**Drosophila melanogaster Q8MMD2 Epidermal growth factor receptor pathway substrate clone 15, isoform B**

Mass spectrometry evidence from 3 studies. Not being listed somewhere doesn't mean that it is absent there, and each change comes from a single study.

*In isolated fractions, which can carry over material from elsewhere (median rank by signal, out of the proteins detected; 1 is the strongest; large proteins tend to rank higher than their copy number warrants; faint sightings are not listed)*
* brain, mitochondria	no. 63 of 2000 (1 study)

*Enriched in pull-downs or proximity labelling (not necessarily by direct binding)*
* anti-dCoREST pull-downs from nuclear extracts of Drosophila melanogaster S2 cells | anti-dCoREST pull-down vs IgG control | 4.6× (n=4)
* anti-GFP pull-downs from salivary glands of third instar Drosophila melanogaster larvae | MIM-Emerald pull-down vs yw control pull-down | 4.2× (n=4)